**UBA7 – Ubiquitin like modifier activating enzyme 7 in Bos taurus**

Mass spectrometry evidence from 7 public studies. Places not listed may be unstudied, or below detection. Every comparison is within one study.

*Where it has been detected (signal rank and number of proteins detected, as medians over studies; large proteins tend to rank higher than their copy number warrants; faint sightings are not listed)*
testis [no. 1700 of 4400 (1 study)]
arcuate nucleus [no. 2000 of 4300 (1 study)]
MDBK cells (Bos taurus with Caprine alphaherpesvirus 1) [no. 2000 of 3100 (1 study)]
submandibular gland [no. 2200 of 3100 (1 study)]
anterior pituitary [no. 2600 of 3800 (1 study)]
kidney [no. 3000 of 5200 (1 study)]

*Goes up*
conventional differentiation medium vs undifferentiated myoblasts in myoblast medium, in primary bovine myoblast lines derived from skeletal muscle and expanded in culture: 1.6x (n=2)